**Proteins captured from live human Jurkat cells by sulfur(VI) fluoride kinase probe 5a**

Probe 5a is an analogue of the pan-kinase probe XO44. It keeps the kinase-binding scaffold and alkyne handle but carries a different, highly reactive sulfur(VI) fluoride electrophile. Such electrophiles can modify lysine, tyrosine, histidine and serine side chains. Jurkat T cells were treated with the probe or DMSO, and labelled proteins were clicked to biotin-azide and enriched on NeutrAvidin beads.

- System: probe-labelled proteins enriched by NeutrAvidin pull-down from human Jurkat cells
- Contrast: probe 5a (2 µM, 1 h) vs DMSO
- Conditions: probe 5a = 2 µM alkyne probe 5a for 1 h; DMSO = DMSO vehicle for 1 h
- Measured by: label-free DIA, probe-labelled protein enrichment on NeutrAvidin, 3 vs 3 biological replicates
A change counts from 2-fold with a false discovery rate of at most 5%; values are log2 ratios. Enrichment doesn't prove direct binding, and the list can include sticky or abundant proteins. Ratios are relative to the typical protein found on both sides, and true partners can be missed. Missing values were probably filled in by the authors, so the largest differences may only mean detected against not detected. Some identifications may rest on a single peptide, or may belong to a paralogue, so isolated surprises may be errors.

Of 4737 proteins tested, 42 were enriched.

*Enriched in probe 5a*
Cyclin-dependent kinase 4 (CDK4): +4.7, 3/3 agree; OCIA domain-containing protein 1 (OCIAD1): +3.8, 3/3 agree; Cyclin-dependent kinase 2 (CDK2): +3.4, 3/3 agree; Cyclin-dependent kinase 6 (CDK6): +3.4, 3/3 agree; RNA-binding protein 3 (RBM3): +3.2, 3/3 agree; Protein phosphatase 1 regulatory subunit 21 (PPP1R21): +3.2, 3/3 agree; 7-methylguanosine phosphate-specific 5'-nucleotidase (NT5C3B): +3.1, 3/3 agree; Serine/threonine-protein kinase STK11 (STK11): +3.0, 3/3 agree; Zinc finger protein 219 (ZNF219): +2.9, 3/3 agree; Cyclin-dependent kinase 1 (CDK1): +2.7, 3/3 agree; Multidrug resistance-associated protein 1 (ABCC1): +2.6, 3/3 agree; Cyclin-dependent kinase 5 (CDK5): +2.5, 3/3 agree; Protein mono-ADP-ribosyltransferase PARP16 (PARP16): +2.5, 3/3 agree; Prostaglandin reductase 2 (PTGR2): +2.3, 3/3 agree; Glutathione S-transferase Mu 1 (GSTM1): +2.3, 3/3 agree; Cytochrome b5 type B (CYB5B): +1.9, 3/3 agree; Aurora kinase B (AURKB): +1.9, 3/3 agree; Lysophosphatidylserine lipase ABHD12 (ABHD12): +1.9, 3/3 agree; Tyrosine-protein kinase ITK/TSK (ITK): +1.8, 3/3 agree; Cyclin-dependent kinase 9 (CDK9): +1.8, 3/3 agree; Serine/threonine-protein kinase Nek9 (NEK9): +1.7, 3/3 agree; NAD-dependent malic enzyme, mitochondrial (ME2): +1.7, 3/3 agree; Short/branched chain specific acyl-CoA dehydrogenase, mitochondrial (ACADSB): +1.6, 3/3 agree; Far upstream element-binding protein 1 (FUBP1): +1.6, 3/3 agree; TATA-binding protein-associated factor 2N (TAF15): +1.5, 3/3 agree; Receptor-interacting serine/threonine-protein kinase 1 (RIPK1): +1.4, 3/3 agree; Serine/threonine-protein kinase 24 (STK24): +1.4, 3/3 agree.
RNA-binding protein FUS (FUS): +1.4, 3/3 agree; Serine/threonine-protein kinase 26 (STK26): +1.3, 3/3 agree; WAP, Kazal, immunoglobulin, Kunitz and NTR domain-containing protein 2 (WFIKKN2): +1.3, 3/3 agree; m-AAA protease-interacting protein 1, mitochondrial (MAIP1): +1.3, 3/3 agree; Geranylgeranyl transferase type-2 subunit beta (RABGGTB): +1.2, 3/3 agree; Ubiquitin-associated protein 2-like (UBAP2L): +1.2, 3/3 agree; YTH domain-containing protein 1 (YTHDC1): +1.1, 3/3 agree; Heterogeneous nuclear ribonucleoprotein D0 (HNRNPD): +1.1, 3/3 agree; Thyroid hormone receptor-associated protein 3 (THRAP3): +1.1, 3/3 agree; SLIT-ROBO Rho GTPase-activating protein 2 (SRGAP2): +1.1, 3/3 agree; Oxysterol-binding protein 1 (OSBP): +1.1, 3/3 agree; CTP synthase 1 (CTPS1): +1.1, 3/3 agree; 5'-AMP-activated protein kinase catalytic subunit alpha-1 (PRKAA1): +1.0, 3/3 agree; RNA-binding protein Raly (RALY): +1.0, 3/3 agree; SEC23-interacting protein (SEC23IP): +1.0, 3/3 agree.

Cyclin-dependent kinases dominate the top of the list: CDK4 is the strongest hit, followed by CDK2, CDK6, CDK1, CDK5 and CDK9. Several non-kinases are also captured, including OCIAD1, RBM3, NT5C3B and GSTM1, which reflects the wider reactivity of this electrophile. Capture does not by itself prove direct covalent labelling.